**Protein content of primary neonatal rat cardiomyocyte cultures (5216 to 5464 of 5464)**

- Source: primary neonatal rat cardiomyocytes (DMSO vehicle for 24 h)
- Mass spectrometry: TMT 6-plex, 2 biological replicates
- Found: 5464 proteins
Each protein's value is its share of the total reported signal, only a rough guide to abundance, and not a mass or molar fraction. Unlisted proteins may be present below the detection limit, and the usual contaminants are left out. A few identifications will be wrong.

| symbol | protein id | description | share (ppm) |
| --- | --- | --- | --- |
| Cfap418 | Q6AY71 | Cilia- and flagella-associated protein 418 | 6.3 |
| RGD1566320 | D4ABV0 | D4ABV0_RAT Protein RGD1566320 | 6.3 |
| Zcchc8 | D3ZUL8 | D3ZUL8_RAT Protein Zcchc8 | 6.2 |
| Irf2bp1 | D4AAZ8 | D4AAZ8_RAT Interferon regulatory factor 2 binding protein 1 (Predicted) | 6.2 |
| Psmd10 | Q9Z2X3 | 26S proteasome non-ATPase regulatory subunit 10 | 6.2 |
| Cblb | Q8K4S7 | E3 ubiquitin-protein ligase CBL-B | 6.2 |
| LOC100362928 | F1LM24 | F1LM24_RAT Protein Kif1a | 6.2 |
| Gcfc2 | D4A3Z4 | D4A3Z4_RAT Protein Gcfc2 | 6.2 |
| Ttc28 | D3ZXP1 | D3ZXP1_RAT Protein Ttc28 | 6.2 |
| Ddr1 | Q63474 | Epithelial discoidin domain-containing receptor 1 | 6.2 |
| Cd200 | P04218 | OX-2 membrane glycoprotein | 6.1 |
| Samd4a | B5DF21 | Protein Smaug homolog 1 | 6.1 |
| Mak16 | Q5EB56 | Q5EB56_RAT MAK16 homolog (S. cerevisiae) | 6.1 |
| Ptprc | P04157 | Receptor-type tyrosine-protein phosphatase C | 6.1 |
| Plp2 | Q6P742 | Proteolipid protein 2 | 6.1 |
| Mtrf1l | Q4V7E5 | Peptide chain release factor 1-like, mitochondrial | 6 |
| Wdr70 | Q5EB92 | WD repeat-containing protein 70 | 6 |
| Ibtk | D3ZAK7 | D3ZAK7_RAT Protein Ibtk | 6 |
| Smg8 | D3ZQ80 | D3ZQ80_RAT Protein Smg8 | 6 |
| Fam96a | Q5RJS3 | Q5RJS3_RAT Family with sequence similarity 96, member A | 6 |
| Wdr41 | F7ETI3 | F7ETI3_RAT Protein Wdr41 | 6 |
| Lipt1 | D3Z7Z4 | D3Z7Z4_RAT Protein Lipt1 | 6 |
| Tfcp2 | G3V969 | G3V969_RAT Protein Tfcp2 | 6 |
| Prcp | D4AA31 | D4AA31_RAT Protein Prcp | 6 |
| Bloc1s3 | D4A3V6 | D4A3V6_RAT Protein Bloc1s3 | 6 |
| Taf9 | Q5BKE0 | Transcription initiation factor TFIID subunit 9 | 5.9 |
| Gstt2 | P30713 | Glutathione S-transferase theta-2 | 5.9 |
| Pald1 | D3ZCT5 | D3ZCT5_RAT Protein Pald1 | 5.9 |
| Atg9a | Q5FWU3 | Autophagy-related protein 9A | 5.9 |
| Nmi | F1LQS0 | F1LQS0_RAT Protein Nmi | 5.9 |
| Nfkbia | Q63746 | NF-kappa-B inhibitor alpha | 5.9 |
| Gtf3c1 | Q63505 | General transcription factor 3C polypeptide 1 | 5.9 |
| Reep1 | D4A193 | D4A193_RAT Protein Reep1 | 5.9 |
| Pdzd11 | D3Z8K0 | D3Z8K0_RAT PDZ domain containing 11 (Predicted), isoform CRA_a | 5.8 |
| Tnni3k | Q7TQP6 | Serine/threonine-protein kinase TNNI3K | 5.8 |
| Ppp4c | Q5BJ92 | Serine/threonine-protein phosphatase 4 catalytic subunit | 5.8 |
| Dpy19l1 | D4AD75 | Protein C-mannosyl-transferase DPY19L1 | 5.8 |
| Hdhd3 | B2RYT7 | B2RYT7_RAT Haloacid dehalogenase-like hydrolase domain containing 3 | 5.8 |
| Timp3 | P48032 | Metalloproteinase inhibitor 3 | 5.7 |
| Wipf2 | D3ZUD3 | D3ZUD3_RAT Protein Wipf2 | 5.7 |
| RGD1309594 | Q5RKG5 | Q5RKG5_RAT Protein RGD1309594 | 5.7 |
| R3hdm2 | G3V9G7 | G3V9G7_RAT Protein R3hdm2 | 5.7 |
| Mtmr12 | Q5FVM6 | Myotubularin-related protein 12 | 5.7 |
| Abcd4 | D4A576 | D4A576_RAT Protein Abcd4 | 5.7 |
| Zdhhc20 | A0JPI6 | A0JPI6_RAT Palmitoyltransferase | 5.7 |
| Vamp4 | D4A560 | D4A560_RAT Protein Vamp4 | 5.7 |
| Cnot7 | B3DMA5 | B3DMA5_RAT CCR4-NOT transcription complex, subunit 7 | 5.6 |
| Cnst | D3ZKK3 | D3ZKK3_RAT Protein Cnst | 5.6 |
| Furin | P23377 | Furin | 5.6 |
| Slc4a2 | P23347 | Anion exchange protein 2 | 5.6 |
| Terf2 | D3ZJF7 | D3ZJF7_RAT Protein Terf2 | 5.6 |
| Leng8 | D3ZX52 | D3ZX52_RAT Protein Leng8 | 5.5 |
| RGD1560324 | F1LVG7 | F1LVG7_RAT Protein RGD1560324 | 5.5 |
| Bms1 | E9PTV4 | E9PTV4_RAT Protein Bms1 | 5.5 |
| Prkd1 | Q9WTQ1 | Serine/threonine-protein kinase D1 | 5.5 |
| Col11a1 | P20909 | Collagen alpha-1(XI) chain | 5.5 |
| Nherf2 | Q920G2 | Na(+)/H(+) exchange regulatory cofactor NHE-RF2 | 5.5 |
| Rgs10 | P49806 | Regulator of G-protein signaling 10 | 5.5 |
| Gosr2 | O35165 | Golgi SNAP receptor complex member 2 | 5.5 |
| Gng12 | G3V6P8 | G3V6P8_RAT Guanine nucleotide-binding protein subunit gamma | 5.5 |
| Patj | F1MAD2 | InaD-like protein | 5.5 |
| Sike1 | Q5FWT9 | Suppressor of IKBKE 1 | 5.4 |
| Trmt2a | Q5XIQ6 | Q5XIQ6_RAT Protein Trmt2a | 5.4 |
| Atf7 | G3V7X9 | G3V7X9_RAT Activating transcription factor 7 (Predicted), isoform CRA_a | 5.4 |
| Arhgef5 | E9PT59 | E9PT59_RAT Protein Arhgef5 | 5.4 |
| Epb41l3 | Q9JMB3 | Q9JMB3_RAT Erythrocyte protein band 4.1-like 3, isoform CRA_d | 5.3 |
| Zgpat | Q5PPF5 | Zinc finger CCCH-type with G patch domain-containing protein | 5.3 |
| Cuedc1 | Q5PQP8 | Q5PQP8_RAT CUE domain containing 1 | 5.3 |
| Tmem126b | B2RZD2 | Complex I assembly factor TMEM126B, mitochondrial | 5.3 |
| Grem1 | O35793 | Gremlin-1 | 5.3 |
| Phactr4 | M0R7T1 | M0R7T1_RAT Protein Phactr4 | 5.3 |
| Fam160b2 | B5DEJ2 | B5DEJ2_RAT Fam160b2 protein | 5.2 |
| Glrx | Q9ESH6 | Glutaredoxin-1 | 5.2 |
| Gata4 | P46152 | Transcription factor GATA-4 | 5.2 |
| Tmem87a | D3ZWX1 | D3ZWX1_RAT Protein Tmem87a | 5.2 |
| RGD1565775 | F1LM38 | F1LM38_RAT Protein RGD1565775 | 5.2 |
| Slc39a11 | Q6P6S2 | Zinc transporter ZIP11 | 5.2 |
| Rrp15 | Q5M947 | RRP15-like protein | 5.1 |
| Sfn | G3V9A3 | G3V9A3_RAT Protein Sfn | 5.1 |
| Tspan7 | F1M9I6 | F1M9I6_RAT Protein Tspan7 | 5.1 |
| Ttl | Q9QXJ0 | Tubulin--tyrosine ligase | 5.1 |
| Tuba8 | Q6AY56 | Tubulin alpha-8 chain | 5.1 |
| Fnbp1l | Q2HWF0 | Formin-binding protein 1-like | 5.1 |
| Mageb4 | E9PSY2 | E9PSY2_RAT Protein Mageb4 | 5.1 |
| Hnrpdl | M0RAX7 | M0RAX7_RAT Heterogeneous nuclear ribonucleoprotein D-like | 5.1 |
| Mutyh | Q8R5G2 | Adenine DNA glycosylase | 5.1 |
| Trrap | D3ZGS2 | D3ZGS2_RAT Protein Trrap | 5.1 |
| Zfyve26 | D4A8G9 | Zinc finger FYVE domain-containing protein 26 | 5.1 |
| Brap | M0RBY8 | M0RBY8_RAT Protein Brap | 5 |
| Stk11 | D4AE59 | Serine/threonine-protein kinase STK11 | 5 |
| Eif3k | D4A190 | D4A190_RAT Eukaryotic translation initiation factor 3, subunit 12 (Predicted), isoform CRA_b | 5 |
| Agap3 | G3V9Z5 | G3V9Z5_RAT Centaurin, gamma 3 (Predicted), isoform CRA_a | 5 |
| Pnpla7 | Q5BK26 | Patatin-like phospholipase domain-containing protein 7 | 5 |
| F1LTP6 | F1LTP6 | F1LTP6_RAT Enolase | 5 |
| Ppp2r5b | Q80W83 | Serine/threonine-protein phosphatase 2A 56 kDa regulatory subunit beta isoform | 5 |
| Pfdn5 | B5DFN4 | B5DFN4_RAT Prefoldin 5 (Predicted), isoform CRA_a | 5 |
| Nelfb | D4ACV0 | D4ACV0_RAT Protein Cobra1 | 5 |
| Txndc11 | B2RYB1 | B2RYB1_RAT Protein Txndc11 | 4.9 |
| Lsm11 | B0BNI4 | B0BNI4_RAT Lsm11 protein | 4.9 |
| Ttyh3 | D4A383 | D4A383_RAT Protein Ttyh3 | 4.9 |
| Vash1 | D4AE85 | D4AE85_RAT Protein Vash1 | 4.9 |
| Pxylp1 | Q66H78 | 2-phosphoxylose phosphatase 1 | 4.9 |
| Sufu | Q4V8C6 | Q4V8C6_RAT Protein Sufu | 4.9 |
| Ephb3 | D3ZH39 | D3ZH39_RAT Eph receptor B3 (Predicted) | 4.8 |
| LOC691931 | D4A9Y2 | D4A9Y2_RAT Protein LOC691931 | 4.8 |
| Clec16a | D3ZNX4 | D3ZNX4_RAT Protein Clec16a | 4.8 |
| Scaf8 | F1LPT8 | F1LPT8_RAT Protein SCAF8 | 4.8 |
| Mon1b | D4A0L1 | D4A0L1_RAT MON1 homolog b (Yeast) (Predicted), isoform CRA_b | 4.8 |
| Commd3 | Q6P9U3 | COMM domain-containing protein 3 | 4.8 |
| Ehmt2 | Q6MG72 | Q6MG72_RAT HLA-B associated transcript 8, rat orthologue | 4.8 |
| Cwf19l2 | D4A877 | D4A877_RAT Protein Cwf19l2 | 4.8 |
| Eif2d | Q5PPG7 | Eukaryotic translation initiation factor 2D | 4.8 |
| XAF1 | D3ZPQ3 | D3ZPQ3_RAT Protein XAF1 | 4.7 |
| Plpp7 | Q5FVJ3 | Inactive phospholipid phosphatase 7 | 4.6 |
| Fam174a | Q5FVQ7 | Membrane protein FAM174A | 4.6 |
| Tnfrsf22 | M0R9D2 | M0R9D2_RAT Protein Tnfrsf22 | 4.6 |
| Ifnar2 | M0R8H7 | M0R8H7_RAT Protein Ifnar2 | 4.5 |
| Zfp532 | D4A659 | D4A659_RAT Protein Zfp532 | 4.5 |
| RGD1304978 | Q5BK40 | Q5BK40_RAT Protein RGD1304978 | 4.5 |
| Uvrag | D3ZKE1 | D3ZKE1_RAT Protein Uvrag | 4.5 |
| Exosc4 | D4A4Y0 | D4A4Y0_RAT Protein Exosc4 | 4.4 |
| Trmt10a | Q4KLI2 | tRNA methyltransferase 10 homolog A | 4.4 |
| Cab39l | Q5XIJ7 | Q5XIJ7_RAT Calcium binding protein 39-like | 4.4 |
| Tinagl1 | Q4V8N0 | Q4V8N0_RAT Lipocalin 7, isoform CRA_a | 4.4 |
| Eml3 | D4A4R1 | D4A4R1_RAT Protein Eml3 | 4.4 |
| Egfr | G3V6K6 | G3V6K6_RAT Epidermal growth factor receptor, isoform CRA_b | 4.4 |
| Btd | Q5FVF9 | Biotinidase | 4.4 |
| Luc7l | G3V9R0 | G3V9R0_RAT LUC7-like (S. cerevisiae) | 4.4 |
| Actr8 | D3ZVT1 | D3ZVT1_RAT ARP8 actin-related protein 8 homolog (S. cerevisiae) (Predicted), isoform CRA_a | 4.3 |
| Drap1 | A0JPP1 | Dr1-associated corepressor | 4.3 |
| Rcbtb2 | Q6P798 | RCC1 and BTB domain-containing protein 2 | 4.3 |
| Wbscr16 | D4AE90 | D4AE90_RAT Protein Wbscr16 | 4.2 |
| Trpm7 | Q925B3 | Transient receptor potential cation channel subfamily M member 7 | 4.2 |
| Vps39 | E9PT04 | E9PT04_RAT Protein Vps39 | 4.2 |
| Helz2 | D4ADC2 | D4ADC2_RAT Protein Pric285 | 4.2 |
| Syne2 | D4ABE6 | D4ABE6_RAT Uncharacterized protein | 4.1 |
| RGD1308428 | F1M037 | F1M037_RAT Protein RGD1308428 | 4.1 |
| Rab33b | F1LW77 | F1LW77_RAT Protein Rab33b | 4.1 |
| Ssfa2 | D3ZLC3 | D3ZLC3_RAT Protein Ssfa2 | 4.1 |
| Grb14 | O88900 | Growth factor receptor-bound protein 14 | 4.1 |
| Zfyve27 | Q6P7B7 | Protrudin | 4.1 |
| Gtf3c3 | D4A7Q9 | D4A7Q9_RAT General transcription factor IIIC, polypeptide 3, 102kDa (Predicted) | 4 |
| Kcmf1 | F1LRJ0 | F1LRJ0_RAT Protein Kcmf1 | 4 |
| Tm7sf3 | Q5FVF4 | Transmembrane 7 superfamily member 3 | 4 |
| Mocs3 | D4A8L5 | D4A8L5_RAT Molybdenum cofactor synthesis 3 (Predicted) | 3.9 |
| Polr2i | D4A531 | D4A531_RAT DNA-directed RNA polymerase subunit | 3.9 |
| Zfp346 | D3ZQL4 | D3ZQL4_RAT Protein Zfp346 | 3.9 |
| Syne3 | D3ZD24 | D3ZD24_RAT Protein Syne3 | 3.9 |
| Ankrd40 | B2RYI5 | B2RYI5_RAT Ankrd40 protein | 3.8 |
| Tlk1 | D3ZXW7 | D3ZXW7_RAT Protein Tlk1 | 3.8 |
| Dvl2 | D3ZB71 | D3ZB71_RAT Protein Dvl2 | 3.8 |
| Orai1 | Q5M848 | Calcium release-activated calcium channel protein 1 | 3.8 |
| Olr1 | O70156 | Oxidized low-density lipoprotein receptor 1 | 3.8 |
| Vamp5 | Q9Z2J5 | Vesicle-associated membrane protein 5 | 3.7 |
| Senp8 | Q5FVJ8 | Sentrin-specific protease 8 | 3.7 |
| Gba2 | Q5M868 | Non-lysosomal glucosylceramidase | 3.7 |
| Slc30a7 | Q5BJM8 | Zinc transporter 7 | 3.7 |
| Kcnh2 | O08962 | Voltage-gated inwardly rectifying potassium channel KCNH2 | 3.7 |
| Fam210b | B2RYM8 | B2RYM8_RAT Protein Fam210b | 3.6 |
| Ntn1 | Q924Z9 | Netrin-1 | 3.6 |
| Usf2 | Q63665 | Upstream stimulatory factor 2 | 3.6 |
| Adam9 | E9PTA4 | E9PTA4_RAT Protein Adam9 | 3.6 |
| Apba1 | O35430 | Amyloid-beta A4 precursor protein-binding family A member 1 | 3.6 |
| Fbxo21 | F1M5Q6 | F1M5Q6_RAT Protein Fbxo21 | 3.5 |
| Atp8b2 | D4A509 | D4A509_RAT Protein Atp8b2 | 3.5 |
| Fgl2 | G3V7P2 | G3V7P2_RAT Fibrinogen-like 2 | 3.5 |
| Mb21d1 | M0R8I6 | M0R8I6_RAT Protein Mb21d1 | 3.5 |
| Zc3h7a | D3ZP12 | D3ZP12_RAT Protein Zc3h7a | 3.4 |
| Ids | F1LLW8 | F1LLW8_RAT Protein Ids | 3.4 |
| Kif20a | B1WC01 | B1WC01_RAT Kif20a protein | 3.4 |
| Ap1ar | F1M9P0 | F1M9P0_RAT Protein Ap1ar | 3.4 |
| D3ZKR3 | D3ZKR3 | D3ZKR3_RAT Glyceraldehyde-3-phosphate dehydrogenase | 3.4 |
| Snapin | P60192 | SNARE-associated protein Snapin | 3.4 |
| St3gal2 | Q11205 | CMP-N-acetylneuraminate-beta-galactosamide-alpha-2,3-sialyltransferase 2 | 3.4 |
| Ccdc115 | B2GV96 | B2GV96_RAT Coiled-coil domain containing 115 | 3.4 |
| Gas6 | Q63772 | Growth arrest-specific protein 6 | 3.3 |
| LOC100912698 | D3ZH14 | D3ZH14_RAT Protein LOC100912698 | 3.3 |
| Appl2 | B4F779 | DCC-interacting protein 13-beta | 3.3 |
| Nmd3 | F6PUQ7 | F6PUQ7_RAT Protein Nmd3 | 3.3 |
| Tdrp | Q498E2 | Testis development-related protein | 3.3 |
| Nab2 | D4A4F4 | D4A4F4_RAT Ngfi-A binding protein 2, isoform CRA_a | 3.3 |
| Cyb5d2 | Q6AY62 | Neuferricin | 3.3 |
| Tsen15 | D3ZFW1 | D3ZFW1_RAT Protein Tsen15 | 3.2 |
| Jak2 | Q62689 | Tyrosine-protein kinase JAK2 | 3.2 |
| Smg5 | E9PU03 | E9PU03_RAT Protein Smg5 | 3.1 |
| Fam193a | D3ZIG8 | D3ZIG8_RAT Protein Fam193a | 3 |
| Mcmbp | B1H268 | Mini-chromosome maintenance complex-binding protein | 3 |
| Frmd4a | D3ZU85 | D3ZU85_RAT Protein Frmd4a | 3 |
| Abl1 | E9PT20 | E9PT20_RAT Protein Abl1 | 3 |
| Hspb11 | B1WC57 | B1WC57_RAT Hspb11 protein | 3 |
| Yif1b | Q6PEC3 | Protein YIF1B | 3 |
| Slc19a1 | Q62866 | Reduced folate transporter | 3 |
| Usp38 | D3Z8K5 | D3Z8K5_RAT Ubiquitin carboxyl-terminal hydrolase | 3 |
| Ntn4 | F1M4Q9 | F1M4Q9_RAT Protein Ntn4 | 3 |
| Ces2g | D3ZXQ0 | D3ZXQ0_RAT Protein Ces2g | 3 |
| LOC100913000 | F1LYI7 | F1LYI7_RAT Protein LOC100913000 | 2.9 |
| Dctpp1 | Q91VC0 | dCTP pyrophosphatase 1 | 2.9 |
| Polr3f | D3ZQ56 | D3ZQ56_RAT Polymerase (RNA) III (DNA directed) polypeptide F (Predicted), isoform CRA_a | 2.9 |
| Cox4i2 | Q91Y94 | Cytochrome c oxidase subunit 4 isoform 2, mitochondrial | 2.9 |
| Jmjd1c | F1LMK8 | F1LMK8_RAT Protein Jmjd1c | 2.9 |
| Fbxw11 | D3ZXC6 | D3ZXC6_RAT F-box and WD-40 domain protein 11 (Predicted) | 2.9 |
| LOC100910557 | D3ZE59 | D3ZE59_RAT Protein LOC100910557 | 2.8 |
| Mettl17 | D3Z930 | D3Z930_RAT Protein Mettl17 | 2.8 |
| Atg2b | F1MAF8 | F1MAF8_RAT Protein Atg2b | 2.7 |
| Zswim8 | D4A5A9 | D4A5A9_RAT Protein Zswim8 | 2.7 |
| Fbxl7 | F1M6W6 | F1M6W6_RAT Protein Fbxl7 | 2.6 |
| Abhd5 | Q6QA69 | 1-acylglycerol-3-phosphate O-acyltransferase ABHD5 | 2.6 |
| Gatc | D3ZY68 | Glutamyl-tRNA(Gln) amidotransferase subunit C, mitochondrial | 2.6 |
| Nme6 | O88426 | Nucleoside diphosphate kinase 6 | 2.5 |
| Crls1 | Q5U2V5 | Cardiolipin synthase (CMP-forming) | 2.5 |
| Chtopl1 | M0RDD7 | Chromatin target of PRMT1-like 1 | 2.5 |
| Bcl10 | Q9QYN5 | B-cell lymphoma/leukemia 10 | 2.5 |
| Gnptg | B0BNH1 | B0BNH1_RAT Gnptg protein | 2.4 |
| Tbc1d22a | D3Z994 | D3Z994_RAT Protein Tbc1d22a | 2.4 |
| Nckap5l | D3Z9A7 | D3Z9A7_RAT Protein Nckap5l | 2.3 |
| Tmem223 | D4AC93 | D4AC93_RAT Protein Tmem223 | 2.3 |
| Rfx1 | D3ZQ82 | D3ZQ82_RAT Protein Rfx1 | 2.3 |
| LOC100910823 | D4A0I6 | D4A0I6_RAT Protein LOC100910823 | 2.3 |
| Aldh1l1 | P28037 | Cytosolic 10-formyltetrahydrofolate dehydrogenase | 2.3 |
| Rfc5 | B5DF29 | B5DF29_RAT Protein Rfc5 | 2.2 |
| Sdhaf1 | B0K036 | Succinate dehydrogenase assembly factor 1, mitochondrial | 2.2 |
| Gpatch1 | F1LU70 | F1LU70_RAT G patch domain containing 1 (Predicted), isoform CRA_a | 2.1 |
| Slc38a9 | Q3B8Q3 | Neutral amino acid transporter 9 | 2.1 |
| Ldah | Q5HZX7 | Lipid droplet-associated hydrolase | 2.1 |
| Nabp2 | Q3SWT1 | SOSS complex subunit B1 | 2.1 |
| Fam110b | Q5BJX5 | Protein FAM110B | 2.1 |
| Dgat1 | Q8BHI5 | Q8BHI5_RAT O-acyltransferase | 2 |
| Ap3s1 | G3V9Y9 | G3V9Y9_RAT Adaptor-related protein complex 3, sigma 1 subunit (Predicted), isoform CRA_a | 2 |
| Tanc2 | F1LTE0 | Protein TANC2 | 2 |
| Slc22a17 | Q9P290 | Solute carrier family 22 member 17 | 2 |
| Atp11a | D4A7K5 | D4A7K5_RAT Protein Atp11a | 1.9 |
| Mms19l | M0R6T4 | M0R6T4_RAT Protein Mms19l | 1.9 |
| Phf12 | F1LM99 | F1LM99_RAT PHD finger protein 12 | 1.9 |
| Cwc22 | F1LY38 | F1LY38_RAT Protein Cwc22 | 1.9 |
| Fhit | Q9JIX3 | Bis(5'-adenosyl)-triphosphatase | 1.8 |
| Fam168a | D3ZHW1 | D3ZHW1_RAT LOC361614 (Predicted), isoform CRA_a | 1.6 |
| Znrf2 | M0RBD9 | M0RBD9_RAT Protein Znrf2 | 1.6 |
| Slc33a1 | Q6AYY8 | Acetyl-coenzyme A transporter 1 | 1.5 |
| Gatsl2 | G3V665 | G3V665_RAT Opposite strand transcription unit to Stag3 | 1.4 |
| Xxylt1 | D4ADL7 | D4ADL7_RAT Protein Xxylt1 | 1.4 |
| Gpcpd1 | Q80VJ4 | Glycerophosphocholine phosphodiesterase GPCPD1 | 1.3 |
| D4A9J6 | D4A9J6 | ##D4A9J6_RAT ##Protein Ccdc88b | 1.2 |
| Ostm1 | Q4QQU9 | Q4QQU9_RAT Osteopetrosis associated transmembrane protein 1 | 1.1 |
| Slc36a1 | Q924A5 | Proton-coupled amino acid transporter 1 | 1.1 |
| Smcr7 | D3ZS35 | D3ZS35_RAT Protein Smcr7 | 0.97 |
| Pkd1 | F1MAD3 | F1MAD3_RAT Protein Pkd1 | 0.92 |
| F1M9V3 | F1M9V3 | F1M9V3_RAT Enolase | 0.51 |
| Atp5mpl | D3Z9R8 | ATP synthase subunit ATP5MPL, mitochondrial | 0.38 |
| LOC100911856 | D3ZN59 | D3ZN59_RAT Protein LOC100911856 | 0.36 |